Title: Tent4b Terminal nucleotidyltransferase 4B in Rattus norvegicus

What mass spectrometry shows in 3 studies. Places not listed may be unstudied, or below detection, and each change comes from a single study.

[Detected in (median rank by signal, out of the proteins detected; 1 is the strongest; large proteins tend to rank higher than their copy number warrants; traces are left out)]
- primitive heart tube [rank 3700 of 7100 (1 study)]
- heart primordium [rank 4700 of 7200 (1 study)]
- INS-1E cells [rank 7100 of 10000 (1 study)]

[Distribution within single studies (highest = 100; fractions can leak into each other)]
- fractions of INS-1E cells: nucleus 100, whole 17, membranes 13, cytoplasm 11

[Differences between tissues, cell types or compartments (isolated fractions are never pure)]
- nucleus vs total lysate — Rattus norvegicus INS-1E cells — 5.7x higher (n=3)

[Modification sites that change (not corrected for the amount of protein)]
- S545 phosphorylation (A0A0G2K239): DNP vs untreated — differentiated rat L6 myotubes — 3x lower (n=4)
- S545 phosphorylation (A0A0G2K239): aripiprazole vs untreated — differentiated rat L6 myotubes — 2.4x lower (n=4)
- S545 phosphorylation (A0A0G2K239): AICAR and A-769662 vs untreated — differentiated rat L6 myotubes — 2.4x lower (n=3)
- S545 phosphorylation (A0A0G2K239): thapsigargin vs untreated — differentiated rat L6 myotubes — 2x higher (n=4)